RHTO_06415 (Cytochrome c oxidase subunit), Rhodotorula toruloides

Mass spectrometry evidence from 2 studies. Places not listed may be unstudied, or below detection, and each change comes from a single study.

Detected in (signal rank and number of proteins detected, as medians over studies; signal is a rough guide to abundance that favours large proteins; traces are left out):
cultured cells: rank 640 of 3000 (2 studies, 550 to 730)

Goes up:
120 h stationary phase vs 48 h exponential phase — Rhodotorula toruloides cells grown on xylose in batch bioreactors — 1.8x (n=3)
168 h late stationary phase vs 48 h exponential phase — Rhodotorula toruloides cells grown on xylose in batch bioreactors — 1.5x (n=3)